== Lipids in spent serum-free medium from Chinese hamster ovary DG44 cultures (positive ion mode) ==

Chinese hamster ovary (CHO) DG44 cells lack dihydrofolate reductase and are widely used to produce recombinant proteins. This is medium collected after CHO DG44 cells had grown in a serum-free protein-production culture with no added lipid supplement. The medium was profiled by reversed-phase liquid chromatography and mass spectrometry with positive ionisation, which favours choline- and ethanolamine-containing lipids.

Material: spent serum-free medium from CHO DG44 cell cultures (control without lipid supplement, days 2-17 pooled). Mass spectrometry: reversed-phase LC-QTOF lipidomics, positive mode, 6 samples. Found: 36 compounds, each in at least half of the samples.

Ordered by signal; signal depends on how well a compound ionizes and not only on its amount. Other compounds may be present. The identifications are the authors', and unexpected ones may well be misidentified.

rank	compound
1	PC 32:1
2	PC 36:1
3	PE O-34:2 or PE P-34:1
4	PC 30:0
5	SM 34:0
6	PE O-36:2 or PE P-36:1
7	PC 38:4
8	PE 36:1
9	PE 34:1
10	PE O-36:3
11	PE 36:2
12	PE O-32:1 or PE O-32:2
13	PC P-36:1 or PC O-36:2
14	PC 30:1
15	PC 38:2
16	Cer 42:1;O2
17	Cer 42:2;O2
18	GlcCer 42:1;O2
19	PE 34:2
20	Cer 40:1;O2
21	PC 28:0
22	PC O-36:0 or PC O-36:1
23	PC P-36:3 or PC O-36:4
24	LacCer 18:1;O2/16:0
25	PC 32:3
26	PE 32:1
27	GlcCer 40:1;O2
28	GlcCer 42:2
29	LacCer 18:1;O2/24:1
30	PC O-34:3 or PE O-37:3
31	SM 40:0;O2
32	SM 42:0;O2
33	PC 40:2
34	PC 42:1
35	PC 40:1
36	PC 42:2

Phosphatidylcholines with one double bond, PC 32:1 and PC 36:1, give the strongest signals. Ether-linked or plasmalogen phosphatidylethanolamines such as PE O-34:2/P-34:1 are also prominent, alongside smaller signals from ceramides, glucosylceramides and lactosylceramides. Because the medium has no serum, these lipids most likely come from the cells themselves, released as vesicles, debris or from lysed cells.